CT27394 (GEO08256p1), Drosophila melanogaster

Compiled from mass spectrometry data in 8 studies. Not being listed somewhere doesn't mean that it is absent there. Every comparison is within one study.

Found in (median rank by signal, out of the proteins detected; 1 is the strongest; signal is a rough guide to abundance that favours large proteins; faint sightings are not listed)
  prepupa: #480 of 6900 (1 study)
  female reproductive tract: #470 of 1700 (1 study)
  larva: #1300 of 5100 (2 studies, 680 to 1800)
  head: #1700 of 5100 (2 studies, 420 to 2900)
  whole body: #2100 of 4300 (2 studies, 560 to 3600)
  testis: #2700 of 5700 (1 study)

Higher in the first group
  indirect flight muscles of adult Drosophila melanogaster; salm knockdown vs wild type: 2.2x (n=2)
  Drosophila melanogaster prepupae; Lsp2 knockdown vs control: 2x (n=6)

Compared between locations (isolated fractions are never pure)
  Drosophila melanogaster; jump muscle vs flight muscle: 2x higher (n=2)